Title: 3-deoxy-8-phosphooctulonate synthase (LOC100191165), Zea mays [B4F7V1]

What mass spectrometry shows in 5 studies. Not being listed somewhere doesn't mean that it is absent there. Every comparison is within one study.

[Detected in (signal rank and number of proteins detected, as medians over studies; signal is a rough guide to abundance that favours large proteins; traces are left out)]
• leaf; rank 680 of 1500 (1 study)
• root (Zea mays with Herbaspirillum seropedicae); rank 650 of 1000 (1 study)
• root; rank 910 of 1600 (4 studies, 430 to 1400)